C7 Uncharacterized protein, Cavia porcellus [H0VTW7]

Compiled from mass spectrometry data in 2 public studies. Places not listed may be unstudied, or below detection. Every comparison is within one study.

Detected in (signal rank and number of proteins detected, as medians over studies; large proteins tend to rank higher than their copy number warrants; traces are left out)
- choroid; #830 of 6700 (1 study)
- sclera; #800 of 6100 (1 study)

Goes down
- left ventricle free wall of guinea pig hearts | aortic constriction plus isoproterenol heart failure vs sham control | 1.3-fold (n=4)